== VACWR173 – Protein A47, Vaccinia virus ==

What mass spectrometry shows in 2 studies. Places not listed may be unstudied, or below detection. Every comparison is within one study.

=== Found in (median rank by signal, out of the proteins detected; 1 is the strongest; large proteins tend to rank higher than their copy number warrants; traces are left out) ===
• HFFF-TERT fibroblasts (Homo sapiens with Vaccinia virus) [#5000 of 8100 (1 study)]

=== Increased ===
• human HFFF-TERT fibroblasts; vaccinia virus 4 h vs 18 h mock: 7.3-fold (n=3)
• human HFFF-TERT fibroblasts; vaccinia virus 6 h vs 18 h mock: 6.4-fold (n=3)
• human HFFF-TERT fibroblasts; vaccinia virus 8 h vs 18 h mock: 6.4-fold (n=3)
• human HFFF-TERT fibroblasts; vaccinia virus 12 h vs 18 h mock: 7.5-fold (n=3); this study has 3 more such comparisons
• human PANC-1 pancreatic carcinoma cells; vvDD-IL15 vaccinia virus infection vs mock: 3.4-fold (n=4)
• human PANC-1 pancreatic carcinoma cells; vvDD-IL2 vaccinia virus infection vs mock: 3.2-fold (n=4)

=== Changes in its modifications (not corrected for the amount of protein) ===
• S15 phosphorylation (P26673): human PANC-1 pancreatic carcinoma cells; vvDD-IL2 vaccinia virus infection vs mock: 6.6-fold higher (n=4)
• S18 phosphorylation (P26673): human PANC-1 pancreatic carcinoma cells; vvDD-IL2 vaccinia virus infection vs mock: 9.7-fold higher (n=4)
• S29 phosphorylation (P26673): human PANC-1 pancreatic carcinoma cells; vvDD-IL2 vaccinia virus infection vs mock: 3-fold higher (n=4)
• S34 phosphorylation (P26673): human PANC-1 pancreatic carcinoma cells; vvDD-IL2 vaccinia virus infection vs mock: 2.6-fold higher (n=4)
• S39 phosphorylation (P26673): human PANC-1 pancreatic carcinoma cells; vvDD-IL2 vaccinia virus infection vs mock: 4.3-fold higher (n=4)